== Drosophila melanogaster Nup153, Nuclear pore complex protein Nup153 ==

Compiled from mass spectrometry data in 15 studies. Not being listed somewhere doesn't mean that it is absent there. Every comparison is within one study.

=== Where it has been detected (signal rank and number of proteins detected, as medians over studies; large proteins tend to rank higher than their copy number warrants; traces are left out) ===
S2R+ cells [#960 of 4200 (1 study)]
preblastoderm embryo extract [#860 of 2500 (1 study)]
testis [#2500 of 5700 (1 study)]
head [#3600 of 5800 (2 studies, 3200 to 4000)]
prepupa [#4200 of 6900 (1 study)]

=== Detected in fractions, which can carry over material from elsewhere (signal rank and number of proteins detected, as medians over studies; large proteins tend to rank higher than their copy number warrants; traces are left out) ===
Kc167 cells, nucleus [#170 of 3600 (1 study)]
embryo, nuclear matrix [#120 of 1300 (1 study)]
embryo, nucleus [#230 of 3600 (1 study)]
L2-4 cells, final pellet [#780 of 3300 (1 study)]
S2 cells, lipid droplets [#1100 of 4100 (1 study)]

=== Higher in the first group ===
P. entomophila infection (16 h) vs uninfected — dissected guts of adult female Drosophila melanogaster — 2.3-fold (n=5)

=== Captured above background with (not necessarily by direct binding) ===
Golgi Mgat2-TurboID vs cytosolic V5-TurboID labeling — NeutrAvidin pull-downs of biotinylated proteins from fat body of Drosophila melanogaster larvae 6 h after wing imaginal disc ablation — 4.4-fold (n=3)
Golgi Mgat2-TurboID vs cytosolic V5-TurboID labeling — NeutrAvidin pull-downs of biotinylated proteins from fat body of Drosophila melanogaster larvae 0 h after wing imaginal disc ablation — 5.2-fold (n=3)
ER BirA*G3-ER vs cytosolic V5-TurboID labeling — NeutrAvidin pull-downs of biotinylated proteins from fat body of Drosophila melanogaster larvae 0 h after wing imaginal disc ablation — 6.6-fold (n=3)
meta-loop anchor L34_A39 DNA vs control DNA pull-down — DNA pull-downs of in vitro assembled chromatin from Drosophila melanogaster embryo extract incubated with adult head nuclear extract — 2.2-fold (n=3)
anti-dCoREST pull-down vs IgG control — anti-dCoREST pull-downs from nuclear extracts of Drosophila melanogaster S2 cells — 2.5-fold (n=4)